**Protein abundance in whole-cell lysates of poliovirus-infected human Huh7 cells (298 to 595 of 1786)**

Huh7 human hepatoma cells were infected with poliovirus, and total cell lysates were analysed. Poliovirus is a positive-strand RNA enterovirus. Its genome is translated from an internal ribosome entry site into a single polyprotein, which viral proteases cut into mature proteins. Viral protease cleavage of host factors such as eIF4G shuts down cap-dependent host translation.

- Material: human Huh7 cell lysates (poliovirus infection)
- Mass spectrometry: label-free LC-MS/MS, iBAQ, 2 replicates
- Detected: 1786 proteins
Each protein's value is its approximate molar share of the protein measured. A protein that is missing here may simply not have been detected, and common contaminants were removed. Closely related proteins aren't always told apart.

HSPH1 (Heat shock protein 105 kDa): 0.055%; ASPH (Aspartyl/asparaginyl beta-hydroxylase): 0.055%; RBBP7 (Histone-binding protein RBBP7): 0.055%; RPL29 (Large ribosomal subunit protein eL29): 0.055%; VIL1 (Villin-1): 0.055%; KPNA4 (Importin subunit alpha-3): 0.054%; RPS25 (Small ribosomal subunit protein eS25): 0.054%; SNRPD3 (Small nuclear ribonucleoprotein Sm D3): 0.054%; RAB2A (Ras-related protein Rab-2A): 0.054%; PSMC6 (26S proteasome regulatory subunit 10B): 0.053%; RPS15A (Small ribosomal subunit protein uS8): 0.053%; LRRC59 (Leucine-rich repeat-containing protein 59): 0.053%; ATP1B1 (Sodium/potassium-transporting ATPase subunit beta-1): 0.053%; GPI (Glucose-6-phosphate isomerase): 0.053%; RPS7 (Small ribosomal subunit protein eS7): 0.053%; MIX23 (Protein MIX23): 0.053%; P4HA1 (Prolyl 4-hydroxylase subunit alpha-1): 0.052%; HNRNPDL (Heterogeneous nuclear ribonucleoprotein D-like): 0.052%; CCT3 (T-complex protein 1 subunit gamma): 0.052%; RBM3 (RNA-binding protein 3): 0.052%; SLC3A2 (Amino acid transporter heavy chain SLC3A2): 0.052%; SLC25A5 (ADP/ATP translocase 2): 0.051%; BSG (Basigin): 0.051%; THOC6 (THO complex subunit 6): 0.051%; TMPO (Lamina-associated polypeptide 2, isoforms beta/gamma): 0.051%; TOMM22 (Mitochondrial import receptor subunit TOM22 homolog): 0.051%; IGF2BP1 (Insulin-like growth factor 2 mRNA-binding protein 1): 0.051%.
ALDOC (Fructose-bisphosphate aldolase C): 0.05%; RPA3 (Replication protein A 14 kDa subunit): 0.05%; DNAJA1 (DnaJ homolog subfamily A member 1): 0.05%; STIP1 (Stress-induced-phosphoprotein 1): 0.05%; RPL23 (Large ribosomal subunit protein uL14): 0.05%; CNN3 (Calponin-3): 0.05%; RPL26 (Large ribosomal subunit protein uL24): 0.05%; SNRPD1 (Small nuclear ribonucleoprotein Sm D1): 0.05%; UBE2L3 (Ubiquitin-conjugating enzyme E2 L3): 0.05%; SUMO1 (Small ubiquitin-related modifier 1): 0.049%; GSTO1 (Glutathione S-transferase omega-1): 0.049%; PHB2 (Prohibitin-2): 0.048%; VAPA (Vesicle-associated membrane protein-associated protein A): 0.048%; PSMA6 (Proteasome subunit alpha type-6): 0.048%; TRIM28 (Transcription intermediary factor 1-beta): 0.048%; DPYSL2 (Dihydropyrimidinase-related protein 2): 0.048%; HNRNPU (Heterogeneous nuclear ribonucleoprotein U): 0.048%; ETFB (Electron transfer flavoprotein subunit beta): 0.048%; SRSF2 (Serine/arginine-rich splicing factor 2): 0.048%; LMNA (Prelamin-A/C): 0.048%; PPP2R1A (Serine/threonine-protein phosphatase 2A 65 kDa regulatory subunit A alpha isoform): 0.048%; ANXA3 (Annexin A3): 0.047%; LMAN2 (Vesicular integral-membrane protein VIP36): 0.047%; LRPAP1 (Alpha-2-macroglobulin receptor-associated protein): 0.047%; SRSF7 (Serine/arginine-rich splicing factor 7): 0.047%; CRYAB (Alpha-crystallin B chain): 0.047%; MARCKS (Myristoylated alanine-rich C-kinase substrate): 0.046%.
CLTA (Clathrin light chain A): 0.046%; IMPDH2 (Inosine-5'-monophosphate dehydrogenase 2): 0.046%; RAB11B (Ras-related protein Rab-11B): 0.046%; SURF4 (Surfeit locus protein 4): 0.046%; HNRNPH3 (Heterogeneous nuclear ribonucleoprotein H3): 0.046%; APOD/ALDH2 (Apolipoprotein D): 0.046%; NQO1 (NAD(P)H dehydrogenase [quinone] 1): 0.045%; KPNB1 (Importin subunit beta-1): 0.045%; BLVRB/PRDX5 (Flavin reductase (NADPH)): 0.045%; GGA1/STOML2 (ADP-ribosylation factor-binding protein GGA1): 0.045%; CHCHD2/EYS (Coiled-coil-helix-coiled-coil-helix domain-containing protein 2): 0.045%; NDRG1 (Protein NDRG1): 0.045%; ANP32A (Acidic leucine-rich nuclear phosphoprotein 32 family member A): 0.045%; RAD23B (UV excision repair protein RAD23 homolog B): 0.045%; ACADVL/COMP (Very long-chain specific acyl-CoA dehydrogenase, mitochondrial): 0.045%; KRT19 (Keratin, type I cytoskeletal 19): 0.045%; PABPC1 (Polyadenylate-binding protein 1): 0.045%; CORO1B (Coronin-1B): 0.045%; LAP3 (Cytosol aminopeptidase): 0.045%; IDH1 (Isocitrate dehydrogenase [NADP] cytoplasmic): 0.044%; AK2/GALC (Adenylate kinase 2, mitochondrial): 0.044%; RPS5 (Small ribosomal subunit protein uS7): 0.044%; GDI2 (Rab GDP dissociation inhibitor beta): 0.044%; NME1 (Nucleoside diphosphate kinase A): 0.044%; DDX3X/DDX3Y (ATP-dependent RNA helicase DDX3X): 0.044%; UQCRB (Cytochrome b-c1 complex subunit 7): 0.044%; RPS20 (Small ribosomal subunit protein uS10): 0.044%.
AGR2 (Anterior gradient protein 2 homolog): 0.044%; PSMA7/PSMA8 (Proteasome subunit alpha type-7): 0.044%; RPL9 (Large ribosomal subunit protein uL6): 0.044%; MT-CO2 (Cytochrome c oxidase subunit 2): 0.044%; RPS11 (Small ribosomal subunit protein uS17): 0.043%; ATP2A2 (Sarcoplasmic/endoplasmic reticulum calcium ATPase 2): 0.043%; BTF3 (Transcription factor BTF3): 0.043%; RPL37A (Large ribosomal subunit protein eL43): 0.043%; SLIRP/CHST5 (SRA stem-loop-interacting RNA-binding protein, mitochondrial): 0.043%; RBM8A (RNA-binding protein 8A): 0.043%; PRDX2 (Peroxiredoxin-2): 0.042%; U2AF1/SPTBN1 (Splicing factor U2AF 35 kDa subunit): 0.042%; PSMA1 (Proteasome subunit alpha type-1): 0.041%; RPS9 (Small ribosomal subunit protein uS4): 0.041%; RPS10 (Small ribosomal subunit protein eS10): 0.041%; CYB5R3/GSR (NADH-cytochrome b5 reductase 3): 0.041%; YPEL5 (Protein yippee-like 5): 0.041%; TXNL1 (Thioredoxin-like protein 1): 0.041%; ILF2 (Interleukin enhancer-binding factor 2): 0.041%; CORO1C (Coronin-1C): 0.041%; HSP90AB2P (Putative heat shock protein HSP 90-beta 2): 0.04%; PSMB6 (Proteasome subunit beta type-6): 0.04%; RPL31 (Large ribosomal subunit protein eL31): 0.04%; NSFL1C (NSFL1 cofactor p47): 0.04%; CNN2 (Calponin-2): 0.04%; RPS2 (Small ribosomal subunit protein uS5): 0.039%; VAMP3/VAMP2 (Vesicle-associated membrane protein 3): 0.039%.
TMX2 (Thioredoxin-related transmembrane protein 2): 0.039%; HBQ1/ACAA1 (Hemoglobin subunit theta-1): 0.039%; EIF3I (Eukaryotic translation initiation factor 3 subunit I): 0.039%; CLTC (Clathrin heavy chain 1): 0.039%; RAB5C (Ras-related protein Rab-5C): 0.039%; PSMA2 (Proteasome subunit alpha type-2): 0.038%; RPL28 (Large ribosomal subunit protein eL28): 0.038%; NUDC (Nuclear migration protein nudC): 0.038%; PSMB4 (Proteasome subunit beta type-4): 0.038%; MTCH2 (Mitochondrial carrier homolog 2): 0.038%; FDFT1 (Squalene synthase): 0.037%; HINT1 (Adenosine 5'-monophosphoramidase HINT1): 0.037%; RTN3 (Reticulon-3): 0.037%; DHX15 (ATP-dependent RNA helicase DHX15): 0.037%; YWHAH (14-3-3 protein eta): 0.037%; SEC22B (Vesicle-trafficking protein SEC22b): 0.037%; B4DLN1 (Mitochondrial dicarboxylate carrier): 0.037%; SNRPE (Small nuclear ribonucleoprotein E): 0.036%; CUTA (Protein CutA): 0.036%; TPD52 (Tumor protein D52): 0.036%; HNRNPF (Heterogeneous nuclear ribonucleoprotein F): 0.036%; PGRMC1 (Membrane-associated progesterone receptor component 1): 0.036%; TXNDC12 (Thioredoxin domain-containing protein 12): 0.036%; MT1G (Metallothionein-1G): 0.035%; FKBP11 (Peptidyl-prolyl cis-trans isomerase FKBP11): 0.035%; SOD1 (Superoxide dismutase [Cu-Zn]): 0.035%; PSMB7 (Proteasome subunit beta type-7): 0.035%.
FAF2 (FAS-associated factor 2): 0.035%; CYB5A (Cytochrome b5): 0.035%; H1-5 (Histone H1.5): 0.035%; GNG10/IDH3A (Guanine nucleotide-binding protein G(I)/G(S)/G(O) subunit gamma-10): 0.035%; KPNA2 (Importin subunit alpha-1): 0.034%; CDC42 (Cell division control protein 42 homolog): 0.034%; TALDO1 (Transaldolase): 0.034%; TMED9 (Transmembrane emp24 domain-containing protein 9): 0.034%; EZR (Ezrin): 0.034%; PPP6C (Serine/threonine-protein phosphatase 6 catalytic subunit): 0.034%; MTNR1A (Melatonin receptor type 1A): 0.034%; SCP2 (Sterol carrier protein 2): 0.033%; MATR3 (Matrin-3): 0.033%; TOMM40 (Mitochondrial import receptor subunit TOM40 homolog): 0.033%; RRBP1 (Ribosome-binding protein 1): 0.033%; SARNP (SAP domain-containing ribonucleoprotein): 0.033%; SNRNP70 (U1 small nuclear ribonucleoprotein 70 kDa): 0.033%; PON2 (Serum paraoxonase/arylesterase 2): 0.033%; SNRPD2 (Small nuclear ribonucleoprotein Sm D2): 0.033%; SRM (Spermidine synthase): 0.032%; ZYX (Zyxin): 0.032%; SOD2/PRNP (Superoxide dismutase [Mn], mitochondrial): 0.032%; MANF (Mesencephalic astrocyte-derived neurotrophic factor): 0.032%; TFRC (Transferrin receptor protein 1): 0.032%; FUS (RNA-binding protein FUS): 0.032%; PLIN2 (Perilipin-2): 0.032%; HACD3 (Very-long-chain (3R)-3-hydroxyacyl-CoA dehydratase 3): 0.032%.
SF3B3 (Splicing factor 3B subunit 3): 0.032%; RPS16 (Small ribosomal subunit protein uS9): 0.032%; KARS1 (Lysine--tRNA ligase): 0.032%; SSR1 (Translocon-associated protein subunit alpha): 0.032%; PSMC3 (26S proteasome regulatory subunit 6A): 0.031%; ESYT1 (Extended synaptotagmin-1): 0.031%; RAD17/ATP5PD (Cell cycle checkpoint protein RAD17): 0.031%; RCC1 (Regulator of chromosome condensation): 0.031%; SNRPG/SNRPGP15 (Small nuclear ribonucleoprotein G): 0.031%; PLIN3 (Perilipin-3): 0.031%; XRCC6 (X-ray repair cross-complementing protein 6): 0.031%; ERP44 (Endoplasmic reticulum resident protein 44): 0.031%; U2AF2 (Splicing factor U2AF 65 kDa subunit): 0.031%; MTTP (Microsomal triglyceride transfer protein large subunit): 0.031%; TRA2B (Transformer-2 protein homolog beta): 0.03%; FIS1 (Mitochondrial fission 1 protein): 0.03%; COPE (Coatomer subunit epsilon): 0.03%; APEX1 (DNA repair nuclease/redox regulator APEX1): 0.03%; AHNAK (Neuroblast differentiation-associated protein AHNAK): 0.03%; CACYBP (Calcyclin-binding protein): 0.03%; CSRP1 (Cysteine and glycine-rich protein 1): 0.03%; IL2RG (Cytokine receptor common subunit gamma): 0.03%; UBA1 (Ubiquitin-like modifier-activating enzyme 1): 0.029%; GRHPR (Glyoxylate reductase/hydroxypyruvate reductase): 0.029%; SNRPA1 (U2 small nuclear ribonucleoprotein A'): 0.029%; CTSC (Dipeptidyl peptidase 1): 0.029%; CSTB (Cystatin-B): 0.029%.
PDLIM5 (PDZ and LIM domain protein 5): 0.029%; PUF60 (Poly(U)-binding-splicing factor PUF60): 0.029%; GFPT1 (Glutamine--fructose-6-phosphate aminotransferase [isomerizing] 1): 0.029%; CTBS (Di-N-acetylchitobiase): 0.029%; PDCD6IP (Programmed cell death 6-interacting protein): 0.029%; PTMS (Parathymosin): 0.029%; SRSF1 (Serine/arginine-rich splicing factor 1): 0.029%; UBQLN1 (Ubiquilin-1): 0.029%; HSD17B4 (Peroxisomal multifunctional enzyme type 2): 0.029%; PPP2CB (Serine/threonine-protein phosphatase 2A catalytic subunit beta isoform): 0.028%; PPT1 (Palmitoyl-protein thioesterase 1): 0.028%; GAMT (Guanidinoacetate N-methyltransferase): 0.028%; NASP (Nuclear autoantigenic sperm protein): 0.028%; SEPTIN2 (Septin-2): 0.028%; TES (Testin): 0.028%; ITGA6/SFPQ (Integrin alpha-6): 0.028%; TMCO1 (Calcium load-activated calcium channel): 0.028%; CD3D (T-cell surface glycoprotein CD3 delta chain): 0.027%; ACADM/PIM1 (Medium-chain specific acyl-CoA dehydrogenase, mitochondrial): 0.027%; DNAJB11 (DnaJ homolog subfamily B member 11): 0.027%; MSMO1 (Methylsterol monooxygenase 1): 0.027%; FTH1 (Ferritin heavy chain): 0.027%; CDC37 (Hsp90 co-chaperone Cdc37): 0.027%; SCFD1 (Sec1 family domain-containing protein 1): 0.027%; BAG2 (BAG family molecular chaperone regulator 2): 0.027%; ALYREF (THO complex subunit 4): 0.027%; TFG (Protein TFG): 0.027%.
ATP5MJ (ATP synthase F(0) complex subunit j, mitochondrial): 0.027%; SRPRB (Signal recognition particle receptor subunit beta): 0.027%; CBX1 (Chromobox protein homolog 1): 0.027%; ACSL3 (Fatty acid CoA ligase Acsl3): 0.026%; ADRM1 (Proteasomal ubiquitin receptor ADRM1): 0.026%; CCS (Copper chaperone for superoxide dismutase): 0.026%; ANXA4 (Annexin A4): 0.026%; PSMD14 (26S proteasome non-ATPase regulatory subunit 14): 0.026%; RUVBL1 (RuvB-like 1): 0.026%; ITGB1 (Integrin beta-1): 0.026%; RPS13 (Small ribosomal subunit protein uS15): 0.026%; DAD1 (Dolichyl-diphosphooligosaccharide--protein glycosyltransferase subunit DAD1): 0.026%; RHOA (Transforming protein RhoA): 0.026%; H2AX/H2AC1/H2AC21 (Histone H2AX): 0.026%; RAC1/RAC3/RAC2 (Ras-related C3 botulinum toxin substrate 1): 0.026%; PRMT1 (Protein arginine N-methyltransferase 1): 0.026%; JPT2 (Jupiter microtubule associated homolog 2): 0.026%; PFN2 (Profilin-2): 0.026%; SNRPB/SNRPN (Small nuclear ribonucleoprotein-associated proteins B and B'): 0.026%; TUBB3 (Tubulin beta-3 chain): 0.026%; GNAI3 (Guanine nucleotide-binding protein G(i) subunit alpha-3): 0.026%; SNRPC (U1 small nuclear ribonucleoprotein C): 0.025%; HNRNPA0 (Heterogeneous nuclear ribonucleoprotein A0): 0.025%; CCDC106/ACAT2 (Coiled-coil domain-containing protein 106): 0.025%; PSMA3 (Proteasome subunit alpha type-3): 0.025%; FLNB (Filamin-B): 0.025%; PSMB1 (Proteasome subunit beta type-1): 0.025%.
MPDU1 (Mannose-P-dolichol utilization defect 1 protein): 0.025%; MTPN (Myotrophin): 0.025%; TMEM256 (Transmembrane protein 256): 0.025%; STRAP (Serine-threonine kinase receptor-associated protein): 0.025%; RNH1 (Ribonuclease inhibitor): 0.025%; COPZ1 (Coatomer subunit zeta-1): 0.025%; PSMB3 (Proteasome subunit beta type-3): 0.024%; PPP1R14B (Protein phosphatase 1 regulatory subunit 14B): 0.024%; CDV3 (Protein CDV3 homolog): 0.024%; FUBP1 (Far upstream element-binding protein 1): 0.024%; PSMC5 (26S proteasome regulatory subunit 8): 0.024%; BMP8B/SHMT2 (Bone morphogenetic protein 8B): 0.024%; CSNK2B (Casein kinase II subunit beta): 0.024%; EIF1B (Eukaryotic translation initiation factor 1b): 0.024%; DYNC1I2 (Cytoplasmic dynein 1 intermediate chain 2): 0.024%; STOM (Stomatin): 0.024%; EIF2S3/EIF2S3B (Eukaryotic translation initiation factor 2 subunit 3): 0.024%; DHX9 (ATP-dependent RNA helicase A): 0.024%; DIABLO/GDF3 (Diablo IAP-binding mitochondrial protein): 0.024%; MGST1 (Microsomal glutathione S-transferase 1): 0.024%; LSM3 (U6 snRNA-associated Sm-like protein LSm3): 0.024%; NHERF1 (Na(+)/H(+) exchange regulatory cofactor NHE-RF1): 0.024%; FKBP2 (Peptidyl-prolyl cis-trans isomerase FKBP2): 0.024%; CTTN (Src substrate cortactin): 0.023%; GCLM (Glutamate--cysteine ligase regulatory subunit): 0.023%; SPCS2 (Signal peptidase complex subunit 2): 0.023%; PSAP (Prosaposin): 0.023%.
TMOD3 (Tropomodulin-3): 0.023%; GPR32 (Probable G-protein coupled receptor 32): 0.023%; VCL (Vinculin): 0.023%; NDUFA5 (NADH dehydrogenase [ubiquinone] 1 alpha subcomplex subunit 5): 0.023%; PSMA5 (Proteasome subunit alpha type-5): 0.023%; USP14 (Ubiquitin carboxyl-terminal hydrolase 14): 0.023%; EIF2S1 (Eukaryotic translation initiation factor 2 subunit 1): 0.023%; PTBP1 (Polypyrimidine tract-binding protein 1): 0.023%; SNRPA (U1 small nuclear ribonucleoprotein A): 0.022%; ME1 (NADP-dependent malic enzyme): 0.022%; PAWR (PRKC apoptosis WT1 regulator protein): 0.022%; APEH/ETFA (Acylamino-acid-releasing enzyme): 0.022%; GORASP2 (Golgi reassembly-stacking protein 2): 0.022%; MCM7 (DNA replication licensing factor MCM7): 0.022%; EDA2R (Tumor necrosis factor receptor superfamily member 27): 0.022%; SUB1 (Activated RNA polymerase II transcriptional coactivator p15): 0.022%; SND1 (Staphylococcal nuclease domain-containing protein 1): 0.022%; ERLIN2 (Erlin-2): 0.022%; PSMD2 (26S proteasome non-ATPase regulatory subunit 2): 0.021%; RAP1B/RAP1BL (Ras-related protein Rap-1b): 0.021%; KHSRP (Far upstream element-binding protein 2): 0.021%; ERGIC1 (Endoplasmic reticulum-Golgi intermediate compartment protein 1): 0.021%; CPNE3 (Copine-3): 0.021%; DAZAP1 (DAZ-associated protein 1): 0.021%; UBE2N (Ubiquitin-conjugating enzyme E2 N): 0.021%; SFXN1 (Sideroflexin-1): 0.021%; EIF3B (Eukaryotic translation initiation factor 3 subunit B): 0.021%.
SSB (Lupus La protein): 0.021%.